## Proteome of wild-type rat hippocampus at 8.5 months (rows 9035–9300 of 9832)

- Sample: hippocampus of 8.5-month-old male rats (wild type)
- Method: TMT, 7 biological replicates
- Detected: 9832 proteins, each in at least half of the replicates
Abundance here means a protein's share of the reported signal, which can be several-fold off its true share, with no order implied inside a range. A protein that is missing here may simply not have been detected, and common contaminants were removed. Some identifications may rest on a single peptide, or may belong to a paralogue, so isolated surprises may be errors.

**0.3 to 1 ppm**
Abhd15 (Protein ABHD15) [D3Z8B6]; Adcy10 (Adenylate cyclase type 10) [Q9Z286]; Adcy7 (Adenylate cyclase type 7) [F1LQT1]; Adgra2 (Adhesion G protein-coupled receptor A2) [D4ADC7]; Ahsp (Alpha-hemoglobin-stabilizing protein) [A9UMW3]; Alkbh7 (Alpha-ketoglutarate-dependent dioxygenase alkB homolog 7, mitochondrial) [M0R7T2]; Ankrd45 [D3Z8M5]; Ano4 (Anoctamin) [A0A0G2K0I0]; Apom (Apolipoprotein M) [P14630]; Arhgap24 (Rho GTPase-activating protein 24) [A0A0G2K2E5]; Art4 (NAD(P)(+)--arginine ADP-ribosyltransferase) [F1MA10]; Atp8b2 (Phospholipid-transporting ATPase) [D4A509]; Avp (Vasopressin-neurophysin 2-copeptin) [P01186]; Azgp1 [Q3B8R6]; Bcl7c (BAF chromatin remodeling complex subunit BCL7C) [D3ZUL4].
Bend6 (BEN domain containing 6) [A0A0G2K8T8]; Bloc1s5 (Biogenesis of lysosome-related organelles complex 1 subunit 5) [B2GV52]; Btbd2 (BTB domain containing 2) [F1M311]; Btbd3 (BTB domain containing 3) [D3ZJC0]; Bud23 (18S rRNA (guanine-N(7))-methyltransferase) [B1H275]; C19h16orf74 (Similar to human chromosome 16 open reading frame 74) [D3ZSX5]; C1qtnf5 (Complement C1q tumor necrosis factor-related protein 5) [Q5FVH0]; Cactin (Splicing factor Cactin) [B2GUU0]; Camta1 (Calmodulin binding transcription activator 1) [F1M4M6]; Carns1 (Carnosine synthase 1) [D3Z945]; Casp6 (Caspase-6) [O35397]; Ccdc92b [A0A0G2K1E8]; Ccr5 (C-C chemokine receptor type 5) [O08556]; Cd68 (Macrosialin) [Q4FZY1]; Cdk7 (Cyclin-dependent kinase 7) [P51952].
Cdnf (Cerebral dopamine neurotrophic factor) [P0C5I0]; Cfap44 (Cilia- and flagella-associated protein 44) [D3ZXR2]; Cfd (Complement factor D) [P32038]; Chrd (Chordin) [Q63148]; Chrdl1 (Chordin-like protein 1) [Q76LD0]; Ciz1 (CDKN1A interacting zinc finger protein 1) [F1LV60]; Cldn5 (Claudin-5) [Q9JKD6]; Cln6 (CLN6, transmembrane ER protein) [D3ZZ46]; Cmtm7 [D4A768]; Cox20 [D3ZYU4]; Cox4i2 (Cytochrome c oxidase subunit 4 isoform 2, mitochondrial) [Q91Y94]; Cpeb1 (Cytoplasmic polyadenylation element binding protein 1) [A0A0G2K2N1]; Cript (Cysteine-rich PDZ-binding protein) [Q792Q4]; Ctxn1 (Cortexin-1) [P41237]; Cwc25 (CWC25 spliceosome-associated protein homolog) [G3V6I3].
Cyp4b1 (Cytochrome P450 4B1) [P15129]; Dact2 (Dishevelled-binding antagonist of beta-catenin 2) [D3ZSK6]; Dcn (Decorin) [Q01129]; Ddias (DNA damage-induced apoptosis suppressor protein) [B2GV00]; Ddx49 (Probable ATP-dependent RNA helicase DDX49) [E9PTF0]; Dhx8 (ATP-dependent RNA helicase DHX8) [Q6TXG4]; Dnajc18 (DnaJ heat shock protein family (Hsp40) member C18) [Q0H8V1]; Dok7 (Docking protein 7) [D3ZDW9]; Dph3 [D4A0Z4]; Dpys (Dihydropyrimidinase) [Q63150]; Drd1 (D(1A) dopamine receptor) [G3V933]; Dtwd1 (tRNA-uridine aminocarboxypropyltransferase 1) [F1M7Q4]; Dus2 [B0BN89]; E2f3 (E2F transcription factor 3) [A0A0G2K0V6]; Efna3 (Ephrin A3) [A0A0G2JV56].
Epcam (Epithelial cell adhesion molecule) [O55159]; Epsti1 (Epithelial-stromal interaction protein 1) [Q5BK43]; Erf (Ets2 repressor factor) [D3ZJW0]; Esrrb (Steroid hormone receptor ERR2) [P11475]; Fbxl3 (F-box and leucine-rich repeat protein 3) [G3V9P4]; Fbxo11 (F-box only protein 11) [Q7TSL3]; Frmd3 [D3ZR47]; Fzd9 (Frizzled-9) [Q8K4C8]; Garre1 (Granule associated Rac and RHOG effector 1) [F1M037]; Gchfr (GTP cyclohydrolase 1 feedback regulatory protein) [P70552]; Gckr (Glucokinase regulatory protein) [Q07071]; Glt8d1 (Glycosyltransferase 8 domain-containing protein 1) [Q6AYF6]; Golm1 (Golgi membrane protein 1) [D4AEL2]; Gpalpp1 (GPALPP motifs-containing protein 1) [Q4V893]; Gpr39 (G protein-coupled receptor 39-1b) [A6QR73].
Gpr68 (G protein-coupled receptor 68) [D3ZSW1]; Gpx7 (Glutathione peroxidase) [D3ZQI1]; Grap2 (Adapter protein GRID) [D3ZG10]; Grin2d [A0A0G2KA46]; Hcrt (Hypocretin neuropeptide precursor) [O55232]; Hgf (Hepatocyte growth factor) [P17945]; Hhipl1 (Soluble scavenger receptor cysteine-rich domain-containing protein SSC5D) [D4A9N1]; Ica1l (Islet cell autoantigen 1-like protein) [Q6RUG5]; Ifnar1 (Interferon alpha and beta receptor subunit 1) [A0A0G2JXD8]; Ifngr2 (Interferon gamma receptor 2) [D4A109]; Ifrd1 (Interferon-related developmental regulator 1) [P20695]; Ift20 (Intraflagellar transport 20) [D3ZSV1]; Igf2 (Insulin-like growth factor 2) [P01346]; Igsf5 (Immunoglobulin superfamily member 5) [Q7TP22]; Il33 (Interleukin-33) [Q66H70].
Inmt (Indolethylamine N-methyltransferase) [D3ZNJ5]; Insyn1 (Inhibitory synaptic factor 1) [B0BN13]; Irf7 [F7FGY2]; Katna1 (Katanin p60 ATPase-containing subunit A1) [Q6E0V2]; Kdm5b [A0A0G2K6G9]; Klhdc10 (Kelch domain-containing protein 10) [Q5U3Y0]; Klhdc3 (Kelch domain-containing protein 3) [Q6AYI2]; Klk10 (Kallikrein j) [Q6IE55]; Kmt2c [A0A0G2K426]; Lama3 (Laminin subunit alpha 3) [D3ZN05]; Lcn2 (Neutrophil gelatinase-associated lipocalin) [P30152]; Ldb2 (LIM domain binding 2) [A0A0G2K287]; Lekr1 (Leucine, glutamate and lysine rich 1) [F1M8S9]; Liph (Lipase member H) [Q32PY2]; LOC100912042 [G3V6N4].
Ltbr (Lymphotoxin B receptor) [Q5U2S8]; Macf1 (Microtubule-actin cross-linking factor 1) [D3ZHV2]; Magee2 (MAGE family member E2) [D4A6M8]; Man1c1 (alpha-1,2-Mannosidase) [D3Z979]; Map2k3 (mitogen-activated protein kinase kinase) [B1H230]; Mapk11 (mitogen-activated protein kinase) [A0A0G2KB06]; Mapkapk5 (non-specific serine/threonine protein kinase) [F1LN87]; Med17 (Mediator of RNA polymerase II transcription subunit 17) [D4ABU0]; Med28 (Mediator of RNA polymerase II transcription subunit 28) [P68943]; Med6 [B0BNE1]; Mettl1 (tRNA (guanine-N(7)-)-methyltransferase) [M0R637]; Mettl18 (Histidine protein methyltransferase 1 homolog) [Q4KM84]; Mettl2 (tRNA N(3)-cytidine methyltransferase) [D3ZQ63]; Mfhas1 (Multifunctional ROCO family signaling regulator 1) [D3ZJL1]; Mfsd5 (Molybdate-anion transporter) [A0A0G2KAK9].
Mgat1 (Alpha-1,3-mannosyl-glycoprotein 2-beta-N-acetylglucosaminyltransferase) [Q09325]; Micall2 (MICAL-like 2) [A0A0G2K365]; Mif4gd (MIF4G domain-containing protein) [Q6AXU7]; Mlf1 (Myeloid leukemia factor 1) [D3ZCQ9]; Mllt3 (MLLT3, super elongation complex subunit) [A0A0G2QC34]; Mrgbp (MRG domain binding protein) [G3V751]; Msh3 [F1LQM8]; Msrb3 (Peptide-methionine (R)-S-oxide reductase) [D4A650]; Mst1r (Macrophage-stimulating protein receptor) [D3ZYM4]; Mta1 (Metastasis-associated protein MTA1) [Q62599]; Muc6 (Mucin 6, oligomeric mucus/gel-forming) [D4A6I9]; Myom1 (Myomesin-1) [A0A0G2K5P5]; Myrf (Myelin regulatory factor) [D4A352]; Mysm1 (Myb-like, SWIRM and MPN domain-containing protein 1) [D4A7T9]; N4bp2l1 (NEDD4 binding protein 2-like 1) [A0A0G2K1B7].
Ncapd3 (Condensin-2 complex subunit D3) [A0A140UHX3]; Nckap5l (NCK-associated protein 5-like) [A0A0G2K5W1]; Ndfip2 (Nedd4 family interacting protein 2) [F1M1W4]; Nktr (Natural killer cell triggering receptor) [M0R991]; Nnmt [D4A605]; Nol7 (Nucleolar protein 7) [D3ZAQ6]; Nos3 (Nitric oxide synthase) [F1LQC7]; Nrm [A0A0G2JV21]; Ntn3 (Netrin-3) [G3V6X3]; Nup42 (Nucleoporin NUP42) [D3ZHV0]; Nxpe4 (NXPE family member 4) [Q5XI89]; Olr154 [A0A0G2JUH1]; Osbpl5 (Oxysterol-binding protein) [A0A0G2JV78]; Otoa (Otoancorin) [D4A6R6]; P2ry13 (P2Y purinoceptor 13) [Q6GUG4].
Parvg (Gamma-parvin) [D3ZWK2]; Patj (InaD-like protein) [F1MAD2]; Pcdhb14 [D3ZM08]; Pcdhgb6 [D4ACU3]; Pdrg1 (p53 and DNA damage-regulated protein 1) [Q642A0]; Pex11a (Peroxisomal membrane protein 11A) [O70597]; Pign (GPI ethanolamine phosphate transferase 1) [E9PTA5]; Pla2g4e (Phospholipase A2) [F1LPY6]; Plcb2 (1-phosphatidylinositol 4,5-bisphosphate phosphodiesterase beta-2) [O89040]; Plpp4 (Phospholipid phosphatase 4) [F1LZ94]; Plscr2 [A0A0G2JYB5]; Pnldc1 [A0A096MK26]; Poc5 (Centrosomal protein POC5) [Q4V891]; Polr3h [B2RZB0]; Polr3k [Q5FVH1].
Ppbp [Q99ME0]; Prg4 (Proteoglycan 4) [F1LRA5]; Prr5 (Proline-rich protein 5) [Q5FVG6]; Prss23 (Serine protease 23) [Q6AY61]; Psen2 (Presenilin-2) [O88777]; Psmg4 (Psmg4 protein) [B2RZB8]; Ptgr1 (Prostaglandin reductase 1) [P97584]; Ptpro [Q62797]; Ptx4 (Pentraxin 4) [A0A0G2JZ18]; Qsox2 (Sulfhydryl oxidase) [D3ZP13]; Rbfox2 (RNA binding protein fox-1 homolog 2) [A0A0G2JYY7]; Rbm28 (RNA binding motif protein 28) [D4A5K7]; Rbpms2 (RNA binding protein, mRNA processing factor 2) [B5DFF2]; Rcan3 (RCAN family member 3) [F7ENE7]; rCG_21066 [D3ZJW6].
Rdh10 (Retinol dehydrogenase 10) [Q80ZF7]; Rfxap (Regulatory factor X-associated protein) [Q4KM44]; Rgl3 [A0A0G2K961]; Rhbdd1 (Rhomboid-related protein 4) [Q4V8F3]; Rin2 (Ras and Rab interactor 2) [D4A6C4]; Rnf144a (E3 ubiquitin-protein ligase RNF144A) [D3ZYY5]; Rnf149 (Ring finger protein 149) [D3ZI66]; Rnf216 [A0A0G2K7R7]; Rpain (RPA-interacting protein) [Q4G2Y1]; Rsbn1 (Round spermatid basic protein 1) [D4A1U7]; Rsrp1 (Arginine/serine-rich protein 1) [Q5U2S0]; Rwdd2b [B1WBW2]; Samd5 [D3ZLM9]; Scrt2 (Scratch family transcriptional repressor 2) [D3ZNS5]; Sdad1 (Protein SDA1 homolog) [Q5XIQ5].
She (SH2 domain-containing adapter protein E) [D4A529]; Sirt6 [Q4FZY2]; Slc12a7 (Solute carrier family 12 member 7) [Q5RK27]; Slc16a14 [A0A0G2K058]; Slc19a1 (Reduced folate transporter) [Q62866]; Slc1a5 (Neutral amino acid transporter B(0)) [D3ZJ25]; Slc26a11 (Sodium-independent sulfate anion transporter) [F1M067]; Slc30a6 (Zinc transporter 6) [B2RZA8]; Slc35f1 (Solute carrier family 35, member F1) [D3ZFM3]; Slc41a3 (Solute carrier family 41 member) [A0A0G2K1G1]; Slc50a1 (Sugar transporter SWEET1) [D3ZH22]; Smim13 (Small integral membrane protein 13) [D3ZR35]; Snip1 (Smad nuclear interacting protein 1) [Q5M9G6]; Sntg1 (Syntrophin, gamma 1) [F1M2M1]; Sprn (Shadow of prion protein) [Q5BIV7].
Ssbp2 (Single-stranded DNA binding protein 2) [F1M3J3]; St3gal4 (CMP-N-acetylneuraminate-beta-galactosamide-alpha-2,3-sialyltransferase 4) [P61131]; Stard13 (StAR-related lipid transfer protein 13) [D3ZU63]; Ston1 (Stonin-1) [F1MAC6]; Suox (Sulfite oxidase, mitochondrial) [G3V6R5]; Swsap1 [D3ZWS8]; Synpo2 (Synaptopodin-2) [D4A702]; Tab2 (TGF-beta-activated kinase 1 and MAP3K7-binding protein 2) [Q5U303]; Tac1 (Protachykinin-1) [P06767]; Taf13 (TATA-box binding protein associated factor 13) [B2RYQ7]; Tas2r114 (Taste receptor type 2 member 114) [Q9JKT8]; Tbc1d32 (Protein broad-minded) [D4A050]; Tekt3 (Tektin-3) [Q4V8G8]; Tgfb3 (Transforming growth factor beta-3 proprotein) [Q07258]; Thbd (Thrombomodulin) [O35370].
Tifa (TRAF-interacting protein with FHA domain-containing protein A) [A0A0G2K2Q4]; Tle4 (TLE family member 4, transcriptional corepressor) [F1LQJ5]; Tmed3 (Transmembrane emp24 domain-containing protein 3) [Q6AY25]; Tmem115 (Transmembrane protein 115) [D3ZE59]; Tmem131 (Transmembrane protein 131) [F1M5G8]; Tmem164 (Transmembrane protein 164) [D3ZFX1]; Tmem169 [D4ACP3]; Tmem177 (Transmembrane protein 177) [Q4KM93]; Tmem179b (Transmembrane protein 179B) [D3ZRN1]; Tmem198b (Transmembrane protein 198) [D3ZAM6]; Tnfaip6 [M0R4G8]; Togaram1 (TOG array regulator of axonemal microtubules protein 1) [D3ZW60]; Tor1aip2 (Torsin 1A interacting protein 2) [M0R5U6]; Tpgs2 (Tubulin polyglutamylase complex subunit 2) [Q6AXS8]; Trdmt1 (tRNA (cytosine(38)-C(5))-methyltransferase) [Q4G073].
Trim65 (E3 ubiquitin-protein ligase TRIM65) [D3ZY16]; Trim7 (RING-type E3 ubiquitin transferase) [D3ZNJ9]; Trmt10a (tRNA methyltransferase 10 homolog A) [A0A0G2K1N0]; Trmt11 (tRNA (guanine(10)-N(2))-methyltransferase TRMT11) [A0A0G2JWR1]; Trub2 (Pseudouridylate synthase TRUB2, mitochondrial) [Q5XFW2]; Tstd1 [M0R7U2]; Ttc17 (Tetratricopeptide repeat protein 17) [B5DEL3]; Ttc7a (Tetratricopeptide repeat domain 7A) [A0A0G2JX01]; Tti2 (TELO2-interacting protein 2) [Q66H56]; Unc13c [A0A0G2K3J2]; Usp50 (Ubiquitin carboxyl-terminal hydrolase) [F1LYZ4]; Vps37d (VPS37D subunit of ESCRT-I) [B2GV76]; Wdr74 (Testis expressed 54) [B0BNI2]; Wdr83 (WD repeat domain-containing protein 83) [G3V6J9]; Yju2b (Probable splicing factor YJU2B) [Q32PZ9].
Zbtb14 (Zinc finger and BTB domain-containing protein 14) [F1LMU5]; Zc4h2 (Zc4h2 protein) [B1WC48]; Zdhhc7 (Palmitoyltransferase ZDHHC7) [Q923G5]; Zfp46 [M0RDB0]; Zfp655 (Zinc finger protein 655) [Q5RKG8]; Zfp703 (Zinc finger protein 703) [D4ABF5]; Zfp704 (Zinc finger protein 704) [A0A0G2K951]; Zfp787 (Zinc finger protein 787) [D3ZDN6]; Zmat4 [F1LU08]; Znf574 (Zinc finger protein 574) [Q504L7]; Zranb1 (Ubiquitin thioesterase ZRANB1) [D4A3I0].